== PE 18:0_18:1 ==

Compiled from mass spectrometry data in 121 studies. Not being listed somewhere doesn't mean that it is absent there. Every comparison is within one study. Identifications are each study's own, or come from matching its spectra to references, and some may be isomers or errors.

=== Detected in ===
blood plasma (Homo sapiens) — 21 studies
liver (Mus musculus) — 8 studies
blood plasma (Mus musculus) — 6 studies
heart (Mus musculus) — 4 studies
MDA-MB-231 cells (Homo sapiens) — 3 studies
MIA PaCa-2 cells (Homo sapiens) — 3 studies
cecal contents (Mus musculus) — 3 studies
blood serum (Mus musculus) — 3 studies
blood serum (Homo sapiens) — 2 studies
A549 cells (Homo sapiens) — 2 studies
left ventricle (Homo sapiens) — 2 studies
PANC-1 cells (Homo sapiens) — 2 studies
Hep3B cells (Homo sapiens) — 2 studies
brain (Mus musculus) — 2 studies
ear skin (Mus musculus) — 2 studies
white adipose tissue (Mus musculus) — 2 studies
bone marrow-derived macrophages (Mus musculus) — 2 studies
basal ganglia (Mus musculus) — 2 studies
cerebellum (Mus musculus) — 2 studies
cerebral cortex (Mus musculus) — 2 studies
hippocampus (Mus musculus) — 2 studies
hypothalamus (Mus musculus) — 2 studies
medulla (Mus musculus) — 2 studies
midbrain (Mus musculus) — 2 studies
olfactory bulb (Mus musculus) — 2 studies
pons (Mus musculus) — 2 studies
thalamus (Mus musculus) — 2 studies
colon contents (Mus musculus) — 2 studies
right ventricle (Ovis aries) — 2 studies
right ventricle (Rattus norvegicus) — 2 studies
blood plasma (Rattus norvegicus) — 2 studies
skeletal muscle (Bos taurus) — 1 study
MDCK cells (Canis lupus familiaris) — 1 study
17CM98 cells (Canis lupus familiaris) — 1 study
Abram cells (Canis lupus familiaris) — 1 study
Angus cells (Canis lupus familiaris) — 1 study
Bliley cells (Canis lupus familiaris) — 1 study
C2 cells (Canis lupus familiaris) — 1 study
CML10C2 cells (Canis lupus familiaris) — 1 study
CML6M cells (Canis lupus familiaris) — 1 study
CMT12 cells (Canis lupus familiaris) — 1 study
CMT27 cells (Canis lupus familiaris) — 1 study
CTAC cells (Canis lupus familiaris) — 1 study
Cindy-HSA cells (Canis lupus familiaris) — 1 study
D17 cells (Canis lupus familiaris) — 1 study
DH82 cells (Canis lupus familiaris) — 1 study
Den-HSA cells (Canis lupus familiaris) — 1 study
Gracie cells (Canis lupus familiaris) — 1 study
HMPOS cells (Canis lupus familiaris) — 1 study
Jones cells (Canis lupus familiaris) — 1 study
Kinsey cells (Canis lupus familiaris) — 1 study
McKinley cells (Canis lupus familiaris) — 1 study
Moresco cells (Canis lupus familiaris) — 1 study
Nike cells (Canis lupus familiaris) — 1 study
OS24 cells (Canis lupus familiaris) — 1 study
OSA8 cells (Canis lupus familiaris) — 1 study
PARKS cells (Canis lupus familiaris) — 1 study
SB cells (Canis lupus familiaris) — 1 study
STSA-1 cells (Canis lupus familiaris) — 1 study
Tyler1 cells (Canis lupus familiaris) — 1 study
Tyler2 cells (Canis lupus familiaris) — 1 study
Yamane cells (Canis lupus familiaris) — 1 study
skeletal muscle (Danio rerio) — 1 study
head (Drosophila melanogaster) — 1 study
whole body (Haemonchus contortus) — 1 study
HEK293 cells (Homo sapiens) — 1 study
MDA-MB-468 cells (Homo sapiens) — 1 study
subcutaneous adipose tissue (Homo sapiens) — 1 study
visceral adipose tissue (Homo sapiens) — 1 study
adipocytes (Homo sapiens) — 1 study
SKOV3IP1 cells (Homo sapiens) — 1 study
dried blood spots (Homo sapiens) — 1 study
tongue (Homo sapiens) — 1 study
liver (Homo sapiens) — 1 study
dedifferentiated liposarcoma cells (Homo sapiens) — 1 study
breast milk (Homo sapiens) — 1 study
bone (Homo sapiens) — 1 study
fallopian tube epithelial cells (Homo sapiens) — 1 study
ovarian cancer cells (Homo sapiens) — 1 study
A375 cells (Homo sapiens) — 1 study
A549 cells (Homo sapiens with Rickettsia parkeri) — 1 study
umbilical cord blood plasma (Homo sapiens) — 1 study
HCT116 spheroids (Homo sapiens) — 1 study
HT-29 spheroids (Homo sapiens) — 1 study
aortic valve (Homo sapiens) — 1 study
U2OS cells (Homo sapiens) — 1 study
MCF-7 cells (Homo sapiens) — 1 study
T-47D cells (Homo sapiens) — 1 study
blood (Homo sapiens) — 1 study
RCC4 cells (Homo sapiens) — 1 study
dorsolateral prefrontal cortex (Homo sapiens) — 1 study
HT-1080 cells (Homo sapiens) — 1 study
adipocyte spheroids (Homo sapiens) — 1 study
glioblastoma stem cells (Homo sapiens) — 1 study
brain (Mesocricetus auratus) — 1 study
C2C12 cells (Mus musculus) — 1 study
adrenal gland (Mus musculus) — 1 study
brown adipose tissue (Mus musculus) — 1 study
eye (Mus musculus) — 1 study
feces (Mus musculus) — 1 study
kidney (Mus musculus) — 1 study
skeletal muscle (Mus musculus) — 1 study
small intestine (Mus musculus) — 1 study
testis (Mus musculus) — 1 study
cecal contents (Mus musculus with Clostridioides difficile) — 1 study
blood plasma (Mus musculus with Plasmodium chabaudi) — 1 study
cecum (Mus musculus with Escherichia coli) — 1 study
cecum (Mus musculus) — 1 study
retina (Mus musculus) — 1 study
spleen B cells (Mus musculus) — 1 study
embryonic fibroblasts (Mus musculus) — 1 study
lung airways (Mus musculus) — 1 study
cultured kidney cells (Mus musculus) — 1 study
lung (Mus musculus) — 1 study
lung (Mus musculus with Mycobacterium tuberculosis) — 1 study
adipose tissue (Mus musculus) — 1 study
colon mucosa (Mus musculus) — 1 study
inguinal adipose tissue (Mus musculus) — 1 study
perigonadal adipose tissue (Mus musculus) — 1 study
KPC cells (Mus musculus) — 1 study
tumor allograft (Mus musculus) — 1 study
stomach contents (Mus musculus) — 1 study
proximal small intestine contents (Mus musculus) — 1 study
mid small intestine contents (Mus musculus) — 1 study
distal small intestine contents (Mus musculus) — 1 study
bone marrow myeloid cells (Mus musculus) — 1 study
heart ventricle (Mus musculus) — 1 study
liver tumor (Mus musculus) — 1 study
CD8+ T cells (Mus musculus) — 1 study
pancreatic tumor cancer cells (Mus musculus) — 1 study
gastrocnemius muscle (Mus musculus) — 1 study
cultured cells (Mycoplasma mycoides) — 1 study
spleen (Myotis lucifugus) — 1 study
spleen (Myotis lucifugus with Pseudogymnoascus destructans) — 1 study
white adipose tissue (Myotis lucifugus) — 1 study
blood serum (Rattus norvegicus) — 1 study
gastrocnemius muscle (Rattus norvegicus) — 1 study
heart (Rattus norvegicus) — 1 study
kidney (Rattus norvegicus) — 1 study
lung (Rattus norvegicus) — 1 study
liver (Rattus norvegicus) — 1 study
brown adipose tissue (Rattus norvegicus) — 1 study
white adipose tissue (Rattus norvegicus) — 1 study
optic chiasm (Xenopus laevis) — 1 study
optic tectum (Xenopus laevis) — 1 study

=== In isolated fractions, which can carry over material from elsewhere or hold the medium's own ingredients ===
skeletal muscle, mitochondria (Homo sapiens) — 1 study
endothelial cells, extracellular vesicles (Mus musculus) — 1 study
heart, mitochondria (Mus musculus) — 1 study
skeletal muscle, mitochondria (Mus musculus) — 1 study
kidney cortex, mitochondria (Rattus norvegicus) — 1 study

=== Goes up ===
pansteatitis vs healthy, in males [adipose tissue of wild-caught male Mozambique tilapia from Loskop Dam]: 3.1× (n=9)
lauric acid-rich diet vs normal chow, both with vehicle [plasma of female mice with experimental autoimmune encephalomyelitis]: 1.9× (n=9)
after meal vs before meal, control low-fat diet [blood plasma of rats fed a low-fat control diet]: 1.9× (n=10)
after meal vs before meal, high-fat diet [blood plasma of rats fed a high-fat diet]: 2.3× (n=10)
high-fat diet vs low-fat control diet, before meal [blood plasma of rats fed a high-fat diet vs blood plasma of rats fed a low-fat control diet]: 2.5× (n=10)
high-fat diet vs low-fat control diet, after meal [blood plasma of rats fed a high-fat diet vs blood plasma of rats fed a low-fat control diet]: 2.5× (n=10)
streptozotocin-induced diabetes (16 weeks) vs non-diabetic vehicle [blood plasma of adult male FVB/NJ mice]: 2.3× (n=6)
diabetes vs non-diabetic controls [serum from older men]: 2.2× (n=5)
Crohn disease vs non-IBD controls [serum of adult people]: 1.9× (n=20)
offspring high-fat diet vs control diet, mothers on control diet [serum of adult male C57BL/6J mice]: 2.5× (n=7)
STZ plus high-fat diet (STAM) vs control at 7 weeks of age [serum of male C57BL/6 STAM-model mice at 7 weeks of age]: 2× (n=5)
TLR2 ligand (48 h) vs untreated [bone marrow-derived macrophages from male C57BL/6J mice]: 2.2× (n=4)
TLR3 ligand (48 h) vs untreated [bone marrow-derived macrophages from male C57BL/6J mice]: 1.7× (n=4)
TLR4 ligand (48 h) vs untreated [bone marrow-derived macrophages from male C57BL/6J mice]: 2.2× (n=4)
TLR7 ligand (48 h) vs untreated [bone marrow-derived macrophages from male C57BL/6J mice]: 2.7× (n=4); this study has 2 more such comparisons
TLR4 ligand (24 h) vs untreated [bone marrow-derived macrophages differentiated in culture from C57BL/6J mice]: 1.5× (n=4)
TLR7 ligand (24 h) vs untreated [bone marrow-derived macrophages differentiated in culture from C57BL/6J mice]: 1.7× (n=4)
TLR9 ligand (24 h) vs untreated [bone marrow-derived macrophages differentiated in culture from C57BL/6J mice]: 1.5× (n=4)
TLR2 ligand (48 h) vs untreated [bone marrow-derived macrophages differentiated in culture from C57BL/6J mice]: 2.4× (n=4); this study has 3 more such comparisons
TLR2 ligand (48 h) vs untreated, wild type [bone marrow-derived macrophages from C57BL/6J mice]: 2× (n=4)
TLR4 ligand (48 h) vs untreated, wild type [bone marrow-derived macrophages from C57BL/6J mice]: 2.1× (n=4)
TLR2 ligand (48 h) vs untreated, TRIF knockout [bone marrow-derived macrophages from C57BL/6J mice]: 1.7× (n=4)
TLR3 ligand (48 h) vs untreated, TRIF knockout [bone marrow-derived macrophages from C57BL/6J mice]: 1.8× (n=4)
TLR4 ligand (48 h) vs untreated, TRIF knockout [bone marrow-derived macrophages from C57BL/6J mice]: 1.9× (n=3)
TLR2 ligand (48 h) vs untreated [bone marrow-derived macrophages from C57BL/6J mice]: 1.7× (n=4)
TLR4 ligand (48 h) vs untreated [bone marrow-derived macrophages from C57BL/6J mice]: 1.9× (n=4)
TLR7 ligand (48 h) vs untreated [bone marrow-derived macrophages from C57BL/6J mice]: 1.9× (n=4)
TLR9 ligand (48 h) vs untreated [bone marrow-derived macrophages from C57BL/6J mice]: 1.9× (n=4)
TLR4 ligand (48 h) vs untreated, in MyD88 knockout [bone marrow-derived macrophages from C57BL/6J mice]: 1.7× (n=4)
TLR4 ligand vs untreated [bone marrow-derived macrophages from C57BL/6J mice, wild-type]: 2.1× (n=4)
TLR4 ligand plus interferon-gamma vs untreated [bone marrow-derived macrophages from C57BL/6J mice, wild-type]: 2.1× (n=4)
interferon-gamma vs untreated, in IFNAR knockout cells [bone marrow-derived macrophages from C57BL/6J mice, IFNAR knockout]: 1.6× (n=4)
TLR4 ligand vs untreated, in IFNAR knockout cells [bone marrow-derived macrophages from C57BL/6J mice, IFNAR knockout]: 2× (n=4)
TLR4 ligand plus interferon-gamma vs untreated, in IFNAR knockout cells [bone marrow-derived macrophages from C57BL/6J mice, IFNAR knockout]: 2.2× (n=4)
LPS plus IFNγ vs untreated [bone marrow-derived macrophages from mice]: 2.1× (n=4)
phosphoethanolamine (1 day) vs control medium [activated OT-I CD8+ T cells from mice expanded in culture]: 3.2× (n=5)
phosphoethanolamine (3 days) vs control medium [activated OT-I CD8+ T cells from mice expanded in culture]: 3.3× (n=5)
phosphoethanolamine (5 days) vs control medium [activated OT-I CD8+ T cells from mice expanded in culture]: 4.1× (n=5)
30 h after C. difficile challenge vs before challenge [cecal content of cefoperazone-treated adult C57BL/6 mice]: 2× (n=7)
16 weeks vs 3 weeks old [cerebellum of male and female C57BL/6NCrl mice]: 1.8× (n=16)
amoxicillin vs vehicle [luminal contents of the colon of C57BL/6 mice]: 1.8× (n=5)
dilated cardiomyopathy vs non-transgenic, both on standard chow [ventricles of 26-week-old female mice]: 2.1× (n=8)
dilated cardiomyopathy vs non-transgenic, both on standard chow [ventricles of 26-week-old male mice]: 1.8× (n=7)
oleic acid (24 h) vs basal medium, in PNPLA3(I148M) cells [human Hep3B cells expressing PNPLA3(I148M)]: 1.5× (n=12)
chronic 10% CCl4 vs olive oil control [liver of adult male mice]: 1.9× (n=6)
monocrotaline with vehicle vs control [right ventricular free wall of adult male rats]: 1.7× (n=10)

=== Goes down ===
vemurafenib-resistant vs parental [human A375 melanoma cells]: 3.8× (n=4)
low vs high oleic acid diet, both with vehicle [blood plasma of B16F10 melanoma-bearing C57BL/6 mice]: 2.3× (n=6)
alkylglycerol diet vs standard chow, in dilated cardiomyopathy [blood plasma of 26-week-old female mice]: 2.3× (n=7)
alkylglycerol diet vs standard chow, in non-transgenic mice [blood plasma of 26-week-old female mice]: 2.2× (n=11)
alkylglycerol diet vs standard chow, in dilated cardiomyopathy [blood plasma of 26-week-old male mice]: 3.2× (n=8)
pancreatic cancer vs healthy [human blood plasma]: 1.7× (n=104)
SC144 vs vehicle, both in monocrotaline rats [right ventricular free wall of adult male rats]: 1.5× (n=10)